## Proteome of wild-type mouse prefrontal cortex (1 to 292 of 6429)

Prefrontal cortex was dissected from wild-type mice that served as controls for a Sh3rf3 knockout model of autism spectrum disorder. Proteins were digested, labelled with isobaric TMT tags and quantified by mass spectrometry.

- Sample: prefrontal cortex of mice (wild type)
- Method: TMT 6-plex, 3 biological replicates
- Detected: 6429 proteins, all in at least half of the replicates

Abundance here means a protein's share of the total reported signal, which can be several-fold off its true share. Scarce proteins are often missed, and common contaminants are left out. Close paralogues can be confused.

1. Actb, Actin, cytoplasmic 1 | 2.2%
2. Tuba1b, Tubulin alpha-1B chain | 2.1%
3. Tubb4b, Tubulin beta-4B chain | 1.8%
4. Sptan1, Spectrin alpha chain, non-erythrocytic 1 | 1.3%
5. Hspa8, Heat shock cognate 71 kDa protein | 1%
6. Gapdh, Glyceraldehyde-3-phosphate dehydrogenase | 0.98%
7. Atp1a2, Sodium/potassium-transporting ATPase subunit alpha-2 | 0.77%
8. Sptbn1, Spectrin beta chain, non-erythrocytic 1 | 0.7%
9. Aldoa, Fructose-bisphosphate aldolase A | 0.63%
10. Cltc, Clathrin heavy chain 1 | 0.63%
11. Dpysl2, Dihydropyrimidinase-related protein 2 | 0.61%
12. Pkm, Pyruvate kinase PKM | 0.6%
13. Atp1a3, Sodium/potassium-transporting ATPase subunit alpha-3 | 0.58%
14. Eno1, Alpha-enolase | 0.57%
15. Ywhae, 14-3-3 protein epsilon | 0.56%
16. Pgk1, Phosphoglycerate kinase 1 | 0.55%
17. Dnm1, Dynamin-1 | 0.52%
18. Gnao1, Guanine nucleotide-binding protein G(o) subunit alpha | 0.51%
19. Atp5f1a, ATP synthase F(1) complex subunit alpha, mitochondrial | 0.51%
20. Stxbp1, Syntaxin-binding protein 1 | 0.49%
21. Calm3/Calm2/Calm1, Calmodulin-3 | 0.49%
22. Atp5f1b, ATP synthase F(1) complex catalytic subunit beta, mitochondrial | 0.49%
23. Mdh1, Malate dehydrogenase, cytoplasmic | 0.47%
24. Camk2b, Calcium/calmodulin-dependent protein kinase type II subunit beta | 0.45%
25. Nsf, Vesicle-fusing ATPase | 0.42%
26. Mdh2, Malate dehydrogenase, mitochondrial | 0.41%
27. Map2, Microtubule-associated protein 2 | 0.41%
28. Dync1h1, Cytoplasmic dynein 1 heavy chain 1 | 0.41%
29. Slc25a4, ADP/ATP translocase 1 | 0.41%
30. Aco2, Aconitate hydratase, mitochondrial | 0.4%
31. Ldhb, L-lactate dehydrogenase B chain | 0.4%
32. Hsp90ab1, Heat shock protein HSP 90-beta | 0.4%
33. Camk2a, Calcium/calmodulin-dependent protein kinase type II subunit alpha | 0.39%
34. Ckb, Creatine kinase B-type | 0.38%
35. Ppia, Peptidyl-prolyl cis-trans isomerase A | 0.37%
36. Map1a, Microtubule-associated protein 1A | 0.36%
37. Syn1, Synapsin-1 | 0.34%
38. Atp1a1, Sodium/potassium-transporting ATPase subunit alpha-1 | 0.34%
39. Atp6v1a, V-type proton ATPase catalytic subunit A | 0.34%
40. Hist1h2bp/H2bc12/H2bc3/…, Histone H2B type 1-P | 0.33%
41. Syt1, Synaptotagmin-1 | 0.32%
42. Plec, Plectin | 0.32%
43. Ap2b1, AP-2 complex subunit beta | 0.31%
44. Cfl1, Cofilin-1 | 0.31%
45. Tpi1, Triosephosphate isomerase | 0.31%
46. Vdac1, Non-selective voltage-gated ion channel VDAC1 | 0.31%
47. Ywhag, 14-3-3 protein gamma | 0.3%
48. Eno2, Gamma-enolase | 0.3%
49. Basp1, Brain acid soluble protein 1 | 0.3%
50. Actc1/Acta1, Actin, alpha cardiac muscle 1 | 0.3%
51. Eef1a1, Elongation factor 1-alpha 1 | 0.29%
52. Gpi, Glucose-6-phosphate isomerase | 0.29%
53. Atp1b1, Sodium/potassium-transporting ATPase subunit beta-1 | 0.28%
54. Got2, Aspartate aminotransferase, mitochondrial | 0.28%
55. Sptbn2, Spectrin beta chain | 0.28%
56. Uba1, Ubiquitin-like modifier-activating enzyme 1 | 0.26%
57. Tuba4a, Tubulin alpha-4A chain | 0.26%
58. Map1b, Microtubule-associated protein 1B | 0.25%
59. Pgam1, Phosphoglycerate mutase 1 | 0.25%
60. Slc1a2, Excitatory amino acid transporter 2 | 0.24%
61. Atp2b2, Plasma membrane calcium-transporting ATPase 2 | 0.24%
62. Plp1, Myelin proteolipid protein | 0.23%
63. Hk1, Hexokinase-1 | 0.23%
64. Uchl1, Ubiquitin carboxyl-terminal hydrolase isozyme L1 | 0.23%
65. Map6, Microtubule-associated protein 6 | 0.23%
66. Hspd1, 60 kDa heat shock protein, mitochondrial | 0.23%
67. Hsp90aa1, Heat shock protein HSP 90-alpha | 0.23%
68. Septin5, Septin-5 | 0.23%
69. Glul, Glutamine synthetase | 0.22%
70. Prdx6, Peroxiredoxin-6 | 0.22%
71. Prdx5, Peroxiredoxin-5, mitochondrial | 0.22%
72. Tubb2b, Tubulin beta-2B chain | 0.21%
73. Cnp, 2',3'-cyclic-nucleotide 3'-phosphodiesterase | 0.21%
74. H4c1, Histone H4 | 0.21%
75. Ank2, Ankyrin-2 | 0.21%
76. Myh10, Myosin-10 | 0.21%
77. Rab3a, Ras-related protein Rab-3A | 0.21%
78. Syn2, Synapsin-2 | 0.21%
79. Syp, Synaptophysin | 0.21%
80. Ap2a1, AP-2 complex subunit alpha-1 | 0.21%
81. Ncam1, Neural cell adhesion molecule 1 | 0.2%
82. Tubb3, Tubulin beta-3 chain | 0.2%
83. Pacsin1, Protein kinase C and casein kinase substrate in neurons protein 1 | 0.2%
84. Ywhaz, 14-3-3 protein zeta/delta | 0.2%
85. Ldha, L-lactate dehydrogenase A chain | 0.2%
86. Stx1b, Syntaxin-1B | 0.2%
87. Arf1/Arf3/Arf2, ADP-ribosylation factor 1 | 0.19%
88. Cntn1, Contactin-1 | 0.19%
89. Gnb2, Guanine nucleotide-binding protein G(I)/G(S)/G(T) subunit beta-2 | 0.19%
90. Septin7, Septin-7 | 0.19%
91. Mbp, Myelin basic protein | 0.19%
92. Atp6v1e1, V-type proton ATPase subunit E 1 | 0.19%
93. Got1, Aspartate aminotransferase, cytoplasmic | 0.19%
94. Snap91, Clathrin coat assembly protein AP180 | 0.18%
95. Ppp3ca, Protein phosphatase 3 catalytic subunit alpha | 0.18%
96. Ndufs1, NADH-ubiquinone oxidoreductase 75 kDa subunit, mitochondrial | 0.18%
97. Cycs, Cytochrome c, somatic | 0.18%
98. Immt, MICOS complex subunit Mic60 | 0.17%
99. Actn4, Alpha-actinin-4 | 0.17%
100. Nme1, Nucleoside diphosphate kinase A | 0.17%
101. Atp2b1, Plasma membrane calcium-transporting ATPase 1 | 0.17%
102. Vcp, Transitional endoplasmic reticulum ATPase | 0.17%
103. Idh3a, Isocitrate dehydrogenase [NAD] subunit alpha, mitochondrial | 0.17%
104. Vsnl1, Visinin-like protein 1 | 0.17%
105. Snca, Alpha-synuclein | 0.17%
106. Dlat, Dihydrolipoyllysine-residue acetyltransferase component of pyruvate dehydrogenase complex, mitochondrial | 0.17%
107. Snap25, Synaptosomal-associated protein 25 | 0.17%
108. Septin6, Septin-6 | 0.17%
109. Atp6v1b2, V-type proton ATPase subunit B, brain isoform | 0.16%
110. Acat1, Acetyl-CoA acetyltransferase, mitochondrial | 0.16%
111. Actn1, Alpha-actinin-1 | 0.16%
112. Sh3gl2, Endophilin-A1 | 0.15%
113. Tnr, Tenascin-R | 0.15%
114. Atp2a2, Sarcoplasmic/endoplasmic reticulum calcium ATPase 2 | 0.15%
115. Gstm1, Glutathione S-transferase Mu 1 | 0.15%
116. Hspe1, 10 kDa heat shock protein, mitochondrial | 0.15%
117. Prdx1, Peroxiredoxin-1 | 0.15%
118. Myo5a, Unconventional myosin-Va | 0.14%
119. Hspa9, Stress-70 protein, mitochondrial | 0.14%
120. Cand1, Cullin-associated NEDD8-dissociated protein 1 | 0.14%
121. Bsn, Protein bassoon | 0.14%
122. Gpm6b, Neuronal membrane glycoprotein M6-b | 0.14%
123. Pclo, Protein piccolo | 0.14%
124. Aldoc, Fructose-bisphosphate aldolase C | 0.14%
125. Slc25a3, Solute carrier family 25 member 3 | 0.14%
126. Stip1, Stress-induced-phosphoprotein 1 | 0.14%
127. Dld, Dihydrolipoyl dehydrogenase, mitochondrial | 0.14%
128. Dnm1l, Dynamin-1-like protein | 0.14%
129. Pdhb, Pyruvate dehydrogenase E1 component subunit beta, mitochondrial | 0.13%
130. Mtco2, Cytochrome c oxidase subunit 2 | 0.13%
131. Hspa12a, Heat shock 70 kDa protein 12A | 0.13%
132. Ckmt1, Creatine kinase U-type, mitochondrial | 0.13%
133. Slc12a5, Solute carrier family 12 member 5 | 0.13%
134. Hspa5, Endoplasmic reticulum chaperone BiP | 0.13%
135. Coro1a, Coronin-1A | 0.13%
136. Hspa4l, Heat shock 70 kDa protein 4L | 0.13%
137. Cs, Citrate synthase, mitochondrial | 0.13%
138. Ppp2r1a, Serine/threonine-protein phosphatase 2A 65 kDa regulatory subunit A alpha isoform | 0.12%
139. Hspa4, Heat shock 70 kDa protein 4 | 0.12%
140. Mapt, Microtubule-associated protein tau | 0.12%
141. Synj1, Synaptojanin-1 | 0.12%
142. Idh3b, Isocitrate dehydrogenase | 0.12%
143. Sucla2, Succinate--CoA ligase [ADP-forming] subunit beta, mitochondrial | 0.12%
144. Pfkp, ATP-dependent 6-phosphofructokinase, platelet type | 0.12%
145. Cadps, Calcium-dependent secretion activator 1 | 0.12%
146. Bin1, Myc box-dependent-interacting protein 1 | 0.12%
147. Slc25a5, ADP/ATP translocase 2 | 0.12%
148. Cadm2, Cell adhesion molecule 2 | 0.12%
149. Atp6v0a1, V-type proton ATPase 116 kDa subunit a 1 | 0.12%
150. Calr, Calreticulin | 0.12%
151. Napb, Beta-soluble NSF attachment protein | 0.11%
152. Glud1, Glutamate dehydrogenase 1, mitochondrial | 0.11%
153. Rac1/Rac2, Ras-related C3 botulinum toxin substrate 1 | 0.11%
154. Stx1a, Syntaxin-1A | 0.11%
155. Nefm, Neurofilament medium polypeptide | 0.11%
156. Macf1, Microtubule-actin cross-linking factor 1, isoforms 1/2/3/4 | 0.11%
157. Tkt, Transketolase | 0.11%
158. Cap1, Adenylyl cyclase-associated protein 1 | 0.11%
159. Epb41l3, Band 4.1-like protein 3 | 0.11%
160. Napg, Gamma-soluble NSF attachment protein | 0.11%
161. Tufm, Elongation factor Tu, mitochondrial | 0.11%
162. Atp6v1c1, V-type proton ATPase subunit C 1 | 0.11%
163. Cox5a, Cytochrome c oxidase subunit 5A, mitochondrial | 0.11%
164. Atp5pd, ATP synthase peripheral stalk subunit d, mitochondrial | 0.11%
165. Ap2m1, AP-2 complex subunit mu | 0.11%
166. Gdi2, Rab GDP dissociation inhibitor beta | 0.11%
167. Hnrnpk, Heterogeneous nuclear ribonucleoprotein K | 0.1%
168. Map2k1, Dual specificity mitogen-activated protein kinase kinase 1 | 0.1%
169. Epb41l1, Band 4.1-like protein 1 | 0.1%
170. Hpca, Neuron-specific calcium-binding protein hippocalcin | 0.1%
171. Npepps, Puromycin-sensitive aminopeptidase | 0.1%
172. Hnrnpa2b1, Heterogeneous nuclear ribonucleoproteins A2/B1 | 0.1%
173. Vdac2, Non-selective voltage-gated ion channel VDAC2 | 0.1%
174. Vamp2, Vesicle-associated membrane protein 2 | 0.1%
175. Cracdl, Capping protein inhibiting regulator of actin like | 0.1%
176. Plcb1, 1-phosphatidylinositol 4,5-bisphosphate phosphodiesterase beta-1 | 0.1%
177. Suclg1, Succinate--CoA ligase [ADP/GDP-forming] subunit alpha, mitochondrial | 0.1%
178. Uqcrc2, Cytochrome b-c1 complex subunit 2, mitochondrial | 0.1%
179. Gpd2, Glycerol-3-phosphate dehydrogenase, mitochondrial | 0.1%
180. Eef2, Elongation factor 2 | 0.1%
181. Rab1a, Ras-related protein Rab-1A | 0.1%
182. Opa1, Dynamin-like GTPase OPA1, mitochondrial | 0.1%
183. Eef1g, Elongation factor 1-gamma | 0.099%
184. Ap2a2, AP-2 complex subunit alpha-2 | 0.099%
185. Dpysl3, Dihydropyrimidinase-related protein 3 | 0.098%
186. Pdia3, Protein disulfide-isomerase A3 | 0.098%
187. Cox6c, Cytochrome c oxidase subunit 6C | 0.097%
188. Pfkm, ATP-dependent 6-phosphofructokinase, muscle type | 0.097%
189. Syngap1, Ras/Rap GTPase-activating protein SynGAP | 0.096%
190. Tubb5, Tubulin beta-5 chain | 0.096%
191. Fh, Fumarate hydratase, mitochondrial | 0.095%
192. Uqcrb, Cytochrome b-c1 complex subunit 7 | 0.095%
193. Gpm6a, Neuronal membrane glycoprotein M6-a | 0.094%
194. Atp5po, ATP synthase peripheral stalk subunit OSCP, mitochondrial | 0.094%
195. Crmp1, Dihydropyrimidinase-related protein 1 | 0.094%
196. Ube2n, Ubiquitin-conjugating enzyme E2 N | 0.092%
197. Gprin1, G protein-regulated inducer of neurite outgrowth 1 | 0.092%
198. Nptn, Neuroplastin | 0.091%
199. Fasn, Fatty acid synthase | 0.091%
200. Dmxl2, DmX-like protein 2 | 0.09%
201. Mapk1, Mitogen-activated protein kinase 1 | 0.089%
202. Ndufa4, Cytochrome c oxidase subunit NDUFA4 | 0.089%
203. Gda, Guanine deaminase | 0.088%
204. Uqcrc1, Cytochrome b-c1 complex subunit 1, mitochondrial | 0.088%
205. Tln2, Talin-2 | 0.088%
206. Anxa6, Annexin A6 | 0.088%
207. Pcmt1, Protein-L-isoaspartate(D-aspartate) O-methyltransferase | 0.087%
208. Tagln3, Transgelin-3 | 0.087%
209. Oxct1, Succinyl-CoA:3-ketoacid coenzyme A transferase 1, mitochondrial | 0.087%
210. Prdx2, Peroxiredoxin-2 | 0.087%
211. Ywhah, 14-3-3 protein eta | 0.086%
212. Hsph1, Heat shock protein 105 kDa | 0.086%
213. Hsp90b1, Endoplasmin | 0.085%
214. Srcin1, SRC kinase signaling inhibitor 1 | 0.084%
215. Gatd3, Glutamine amidotransferase-like class 1 domain-containing protein 3, mitochondrial | 0.084%
216. Psd3, PH and SEC7 domain-containing protein 3 | 0.084%
217. Pdha1, Pyruvate dehydrogenase E1 component subunit alpha, somatic form, mitochondrial | 0.083%
218. Sdha, Succinate dehydrogenase [ubiquinone] flavoprotein subunit, mitochondrial | 0.083%
219. Gls, Glutaminase kidney isoform, mitochondrial | 0.083%
220. Slc25a12, Electrogenic aspartate/glutamate antiporter SLC25A12, mitochondrial | 0.083%
221. Rap1gds1, Rap1 GTPase-GDP dissociation stimulator 1 | 0.083%
222. Baiap2, BAR/IMD domain-containing adapter protein 2 | 0.082%
223. Add1, Alpha-adducin | 0.082%
224. Alcam, CD166 antigen | 0.081%
225. Amph, Amphiphysin | 0.081%
226. Ncdn, Neurochondrin | 0.081%
227. Ctnna2, Catenin alpha-2 | 0.081%
228. Rtn1, Reticulon-1 | 0.08%
229. Hnrnpu, Heterogeneous nuclear ribonucleoprotein U | 0.08%
230. Gria2, Glutamate receptor 2 | 0.08%
231. Nckap1, Nck-associated protein 1 | 0.079%
232. Pebp1, Phosphatidylethanolamine-binding protein 1 | 0.079%
233. Sod2, Superoxide dismutase [Mn], mitochondrial | 0.079%
234. Thy1, Thy-1 membrane glycoprotein | 0.078%
235. Cox4i1, Cytochrome c oxidase subunit 4 isoform 1, mitochondrial | 0.075%
236. Dlg4, Disks large homolog 4 | 0.075%
237. Ppp2ca, Serine/threonine-protein phosphatase 2A catalytic subunit alpha isoform | 0.074%
238. Pygb, Glycogen phosphorylase, brain form | 0.074%
239. Wdr1, WD repeat-containing protein 1 | 0.074%
240. Acly, ATP-citrate synthase | 0.074%
241. Tomm70, Mitochondrial import receptor subunit TOM70 | 0.073%
242. Dbn1, Drebrin | 0.072%
243. Fscn1, Fascin | 0.072%
244. Sv2b, Synaptic vesicle glycoprotein 2B | 0.072%
245. Oxr1, Oxidation resistance protein 1 | 0.072%
246. Rock2, Rho-associated protein kinase 2 | 0.071%
247. Plcb4, Phosphoinositide phospholipase C | 0.071%
248. Septin3, Neuronal-specific septin-3 | 0.071%
249. Ndufs2, NADH dehydrogenase [ubiquinone] iron-sulfur protein 2, mitochondrial | 0.071%
250. Pura, Transcriptional activator protein Pur-alpha | 0.071%
251. Ncl, Nucleolin | 0.07%
252. Dnajc6, Auxilin | 0.07%
253. Nefl, Neurofilament light polypeptide | 0.07%
254. Acot7, Cytosolic acyl coenzyme A thioester hydrolase | 0.07%
255. Park7, Parkinson disease protein 7 homolog | 0.07%
256. Gnb1, Guanine nucleotide-binding protein G(I)/G(S)/G(T) subunit beta-1 | 0.069%
257. Tpm3-rs7, Tropomyosin 3, related sequence 7 | 0.069%
258. Aldh2, Aldehyde dehydrogenase, mitochondrial | 0.069%
259. Rtn4, Reticulon-4 | 0.069%
260. Tf, Serotransferrin | 0.068%
261. Ddah1, N(G),N(G)-dimethylarginine dimethylaminohydrolase 1 | 0.068%
262. Abat, 4-aminobutyrate aminotransferase, mitochondrial | 0.068%
263. Cacna2d1, Voltage-dependent calcium channel subunit alpha-2/delta-1 | 0.067%
264. Clta, Clathrin light chain A | 0.067%
265. Homer1, Homer protein homolog 1 | 0.067%
266. Add2, Beta-adducin | 0.066%
267. Synpo, Synaptopodin | 0.066%
268. Dynll2, Dynein light chain 2, cytoplasmic | 0.066%
269. Tppp, Tubulin polymerization-promoting protein | 0.065%
270. Cct5, T-complex protein 1 subunit epsilon | 0.065%
271. H3c1/H3c2, Histone H3.1 | 0.065%
272. Ca2, Carbonic anhydrase 2 | 0.065%
273. Dpysl5, Dihydropyrimidinase-related protein 5 | 0.065%
274. Sfn, 14-3-3 protein sigma | 0.065%
275. Efhd2, EF-hand domain-containing protein D2 | 0.064%
276. Bdh1, D-beta-hydroxybutyrate dehydrogenase, mitochondrial | 0.064%
277. Dctn1, Dynactin subunit 1 | 0.063%
278. Kif5c, Kinesin heavy chain isoform 5C | 0.063%
279. Slc25a22, Mitochondrial glutamate carrier 1 | 0.063%
280. Pfn1, Profilin-1 | 0.061%
281. Dpp10, Inactive dipeptidyl peptidase 10 | 0.061%
282. Ppa1, Inorganic pyrophosphatase | 0.061%
283. Erc2, ERC protein 2 | 0.061%
284. Ahcyl1, S-adenosylhomocysteine hydrolase-like protein 1 | 0.061%
285. Slc25a18, Mitochondrial glutamate carrier 2 | 0.061%
286. Cltb, Clathrin light chain B | 0.061%
287. Cisd1, CDGSH iron-sulfur domain-containing protein 1 | 0.06%
288. Nfasc, Neurofascin | 0.06%
289. Myh9, Myosin-9 | 0.06%
290. Eef1a2, Elongation factor 1-alpha 2 | 0.06%
291. Ogdh, 2-oxoglutarate dehydrogenase complex component E1 | 0.06%
292. Lrpprc, Leucine-rich PPR motif-containing protein, mitochondrial | 0.06%

Cytoskeletal proteins such as actin, tubulins and non-erythrocytic spectrin lead the list, followed by glycolytic enzymes and neuronal synaptic proteins including dynamin-1, syntaxin-binding protein 1, synaptotagmin-1 and CaMKII subunits. Values are each protein's share of the total signal, not absolute amounts.